Chlorocebus sabaeus CLASP2 (CLIP-associating protein 1)

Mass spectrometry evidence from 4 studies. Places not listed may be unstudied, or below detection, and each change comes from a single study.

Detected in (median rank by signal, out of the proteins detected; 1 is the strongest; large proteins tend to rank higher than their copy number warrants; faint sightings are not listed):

Vero E6 cells; rank 670 of 5100 (2 studies, 520 to 820)
Vero E6 cells (Chlorocebus sabaeus with Severe acute respiratory syndrome coronavirus 2); rank 870 of 4400 (3 studies, 610 to 2200)
COS-7 cells; rank 1500 of 7900 (1 study)